# Proximity partners of the FOXG1 transcription factor in human 293T cells (TurboID)

The forkhead transcription factor FOXG1, which is best known from forebrain development, was fused to the biotin ligase TurboID and expressed in human 293T cells. Biotinylated neighbouring proteins were enriched on streptavidin and compared with pull-downs from cells expressing TurboID alone. The work surveys how FOX family members contribute to Wnt/β-catenin signalling.

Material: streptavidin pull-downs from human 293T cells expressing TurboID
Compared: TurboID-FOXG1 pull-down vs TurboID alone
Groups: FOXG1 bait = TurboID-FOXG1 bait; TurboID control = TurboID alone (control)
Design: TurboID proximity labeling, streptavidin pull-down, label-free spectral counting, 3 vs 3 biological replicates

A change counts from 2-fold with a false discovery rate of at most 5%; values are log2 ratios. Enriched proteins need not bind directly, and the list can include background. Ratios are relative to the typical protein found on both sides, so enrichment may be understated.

Of 2935 proteins tested, 7 were enriched.

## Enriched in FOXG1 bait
BAZ2A (Bromodomain adjacent to zinc finger domain protein 2A) — +3.0, 3/3 agree
MKI67 (Proliferation marker protein Ki-67) — +2.1, 3/3 agree
SON (Protein SON) — +1.9, 3/3 agree
RANBP2 (E3 SUMO-protein ligase RanBP2) — +1.7, 3/3 agree
SUGP2 (SURP and G-patch domain-containing protein 2) — +1.6, 3/3 agree
CHD4 (Chromodomain-helicase-DNA-binding protein 4) — +1.2, 3/3 agree

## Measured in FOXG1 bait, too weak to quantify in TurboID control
FOXG1 (Forkhead box protein G1) — 3/3 replicates

A handful of proteins stand out, all nuclear: the chromatin regulators BAZ2A and CHD4, the proliferation marker MKI67, the splicing-associated proteins SON and SUGP2, and the nuclear pore protein RANBP2. The short list means that FOXG1's neighbourhood could be resolved only weakly here.